Bcl2, Apoptosis regulator Bcl-2 in Mus musculus

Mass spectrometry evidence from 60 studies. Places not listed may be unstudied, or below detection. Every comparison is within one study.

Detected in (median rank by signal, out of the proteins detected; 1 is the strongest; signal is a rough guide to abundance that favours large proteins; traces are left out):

- T cells [no. 1100 of 7400 (1 study)]
- thymus [no. 1900 of 7900 (2 studies, 1700 to 2200)]
- activated T cells [no. 1100 of 2300 (1 study)]
- cytotoxic T cells [no. 1800 of 6600 (5 studies, 1700 to 3600)]
- spinal cord stem cell cultures [no. 2500 of 7700 (1 study)]
- natural killer cells [no. 2100 of 4600 (2 studies, 960 to 3200)]
- Ba/F3 cells [no. 1800 of 2900 (1 study)]
- Th17 cells [no. 1900 of 3100 (1 study)]
- T-cell blasts [no. 2300 of 4100 (1 study)]
- induced regulatory T cells [no. 2200 of 3800 (1 study)]
- subcutaneous adipose tissue [no. 3300 of 8700 (1 study)]
- naive CD4+ T cells [no. 2300 of 4200 (2 studies, 1600 to 3000)]
- visceral adipose tissue [no. 3600 of 8700 (1 study)]
- spleen [no. 3500 of 8100 (3 studies, 1500 to 5400)]
- CD8+ T cells [no. 3200 of 6800 (11 studies, middle half 1500 to 3700)]
- lung [no. 4200 of 8800 (2 studies, 3700 to 4700)]
- CD4+ T cells [no. 3800 of 7100 (7 studies, 1400 to 4700)]
- kidney tubules [no. 3700 of 6600 (1 study)]
- hippocampal neurons [no. 4000 of 7300 (2 studies, 3600 to 4500)]
- activated splenocytes [no. 3400 of 5000 (1 study)]
- subcutaneous white adipose tissue [no. 3800 of 6100 (1 study)]
- embryonic cerebral cortex [no. 3600 of 5300 (1 study)]
- hematopoietic progenitor cells [no. 4100 of 6600 (1 study)]
- kidney [no. 4200 of 6800 (3 studies, 2200 to 5400)]
- gonadal adipose tissue [no. 4200 of 6400 (1 study)]
- blood myeloid cells [no. 4200 of 6000 (1 study)]
- Th2 cells [no. 4900 of 7100 (1 study)]

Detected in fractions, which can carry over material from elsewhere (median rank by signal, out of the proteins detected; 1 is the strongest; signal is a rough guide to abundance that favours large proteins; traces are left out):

- bone marrow, membranes [no. 1800 of 8500 (1 study)]

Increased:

- TLR9 ligand added vs none, in wild-type B cells stimulated with anti-IgM and anti-CD40 [splenic CD23+ B cells from mice, purified and stimulated in vitro]: 1.3-fold (n=4)
- TLR9 ligand added vs none, in Rock1 knockout B cells stimulated with anti-IgM and anti-CD40 [splenic CD23+ B cells from mice, purified and stimulated in vitro]: 1.4-fold (n=4)
- adenine-induced chronic kidney disease vs control diet, both vehicle-treated [tibial bone marrow of adult male C57BL/6JCrl mice]: 1.5-fold (n=5)

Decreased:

- LPS + IL-4 stimulation vs naive [primary B cells from mouse lymph nodes, activated in culture]: 2.5-fold (n=3)
- activated vs naive [primary B cells from mouse lymph nodes]: 2.7-fold (n=3)
- LPS and IL-4 (24 h) vs naive [CD19+ B cells sorted from lymph nodes of adult C57BL/6 mice]: 2.6-fold (n=3)
- anti-CD40 (40 h) vs naive [B cells purified from lymph nodes of adult C57BL/6 mice]: 2.6-fold (n=3)
- 4 weeks vs 1 week of age [brain of C57BL/6J mice]: 2.2-fold (n=9)
- CD3/CD28 stimulation for 48 h vs not stimulated, Foxk1 knockout [CD8+ T cells from wild-type mice]: 2.3-fold (n=4)
- DSS colitis day 80 vs healthy [decellularized extracellular matrix of colon from mice]: 2.9-fold (n=5)
- 4 weeks vs 1 week of age [kidney of C57BL/6J mice]: 2.3-fold (n=10)
- Slc6a6 (TauT) knockout vs wild type [Lin-negative leukemia stem cells sorted from spleens of leukemic mice]: 2.8-fold (n=5)
- CpG vs mock [MutuDC dendritic cell line from mouse]: 1.7-fold (n=3)
- activated (CD11a-positive) vs control (CD11a-negative) CD4+ T cells, in P2rx7 knockout mice [flow-sorted splenic CD4+ T cells from Plasmodium chabaudi-infected mice at day 6 of infection]: quantified only in P2rx7-/- control (n=3)